Mus musculus Vav2 Guanine nucleotide exchange factor VAV2

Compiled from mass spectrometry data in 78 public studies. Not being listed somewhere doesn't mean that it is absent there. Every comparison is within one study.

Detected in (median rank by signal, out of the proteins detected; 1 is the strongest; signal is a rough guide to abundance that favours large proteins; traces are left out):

• B cells | rank 1600 of 6800 (2 studies, 1200 to 2100)
• MH22a cells | rank 2000 of 6300 (1 study)
• alveolar macrophages | rank 2000 of 4000 (1 study)
• splenic red pulp macrophages | rank 2600 of 6400 (1 study)
• pericytes | rank 2300 of 5000 (1 study)
• spleen | rank 3000 of 7400 (6 studies, 2200 to 3600)
• activated B cells | rank 3400 of 7800 (2 studies, 2800 to 3900)
• spermatogonia | rank 3300 of 7300 (1 study)
• iKras PDAC cells | rank 2900 of 5100 (1 study)
• podocytes | rank 3600 of 7400 (1 study)
• microglia | rank 3400 of 6500 (4 studies, 2200 to 3700)
• spleen B cells | rank 3300 of 5900 (2 studies, 2900 to 3700)
• liver | rank 3300 of 6000 (36 studies, middle half 2900 to 4100)
• spermatocytes | rank 3600 of 7000 (1 study)
• bone marrow inflammatory monocytes | rank 3700 of 6700 (1 study)
• embryonic stem cells | rank 3900 of 7200 (1 study)
• lung fibroblasts | rank 4000 of 7100 (1 study)
• embryo head | rank 4100 of 7400 (1 study)
• spinal cord macrophages | rank 4400 of 8400 (1 study)
• kidney | rank 4600 of 9000 (2 studies, 4400 to 4900)
• preosteoclasts | rank 3700 of 5600 (1 study)
• glomeruli | rank 4900 of 9700 (1 study)
• cultured microglia | rank 4200 of 7000 (1 study)
• brain | rank 5200 of 11000 (1 study)
• lung | rank 4400 of 6600 (3 studies, 3900 to 5800)
• jejunum | rank 4800 of 7600 (2 studies, 3700 to 5900)
• blood progenitor cells | rank 5100 of 8300 (1 study)
• testis | rank 4800 of 7200 (1 study)
• bone marrow-derived macrophages | rank 5100 of 7800 (1 study)
• CD8+ T cells | rank 5200 of 7700 (1 study)
• kidney glomerulus | rank 6100 of 8800 (1 study)

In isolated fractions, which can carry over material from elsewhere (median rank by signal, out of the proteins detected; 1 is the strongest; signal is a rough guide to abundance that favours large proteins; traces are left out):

• striatum, synaptosomes | rank 97 of 7800 (1 study)

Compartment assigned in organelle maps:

• cytoplasm | liver

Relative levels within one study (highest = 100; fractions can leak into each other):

• microglia 100, cultured microglia 57, BV-2 cells 18
• fractions of neural stem cells: cytosol 100, whole 65, nucleus 18

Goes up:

• primary B cells from mouse lymph nodes, activated in culture | rapamycin vs no rapamycin, both with anti-IgM + anti-CD40 + IL-4 | 1.6x (n=3)
• primary CD4+ T cells from mice transduced with a Foxk1 vector vs primary CD4+ T cells from mice transduced with an empty vector | FOXK1 overexpression vs empty vector, both activated with CD3/CD28 for 48 h | 1.8x (n=4)
• CD8+ T cells from wild-type mice | CD3/CD28 stimulation for 48 h vs not stimulated, Foxk1 knockout | quantified only in KO 48 h (n=4)
• mouse embryonic fibroblasts and early iPSC colonies during reprogramming with Yamanaka factors | day 3 vs day 0 of reprogramming, wild-type | 2.7x (n=3)
• quiescent primary lung fibroblasts from mice, grown to confluence in culture | 32 °C vs 37 °C, both in 350 mOsm/l medium | 1.4x (n=2)
• spleen of C57BL/6J mice | 4 weeks vs 1 week of age | 2x (n=10)

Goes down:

• primary B cells from mouse lymph nodes, activated in culture | LPS + IL-4 stimulation vs naive | 1.9x (n=3)
• primary B cells from mouse lymph nodes | activated vs naive | 2.4x (n=3)
• B cells purified from lymph nodes of adult C57BL/6 mice | anti-IgM (40 h) vs naive | 1.8x (n=3)
• B cells purified from lymph nodes of adult C57BL/6 mice | anti-IgM + anti-CD40 (40 h) vs naive | 1.7x (n=3)
• B cells purified from lymph nodes of adult C57BL/6 mice | anti-IgM + anti-CD40 + IL-4 (40 h) vs naive | 2.7x (n=3)
• B cells purified from lymph nodes of adult C57BL/6 mice | anti-IgM + IL-4 (40 h) vs naive | 1.8x (n=3)
• brain of C57BL/6J mice | 4 weeks vs 1 week of age | 2.7x (n=9)
• liver of C57BL/6J mice | 4 weeks vs 1 week of age | 1.6x (n=10)
• whole lung of C57BL/6 mice | old (24 months) vs young (3 months) | quantified only in young (n=4)
• mouse MH22a hepatoma cells | tirapazamine-resistant subline (kept in 5 µM tirapazamine) vs parental line | 1.4x (n=3)
• CD11b-positive microglia isolated from cerebrum of mice | APP NL-G-F knock-in vs wild type, 12 months old | 1.7x (n=3)
• sorted male germ cells from mouse testis | zygotene vs leptotene spermatocytes | 2.1x (n=3)

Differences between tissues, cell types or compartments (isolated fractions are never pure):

• Mus musculus | GFP-positive interneurons vs GFP-negative cells, both sham | 4x higher (n=6)
• Mus musculus | cTECs vs mTECs | 1.4x lower (n=3)
• Mus musculus | kidney vs brain | 1.3x higher (n=2)
• Mus musculus | liver vs brain | 1.6x higher (n=2)
• mouse neural stem cells | nucleus vs whole cell input | 3.6x lower (n=4)
• mouse neural stem cells | nucleus vs cytosol | 5.8x lower (n=4)
• Mus musculus | pDC vs cDC1 | 3.8x higher (n=4)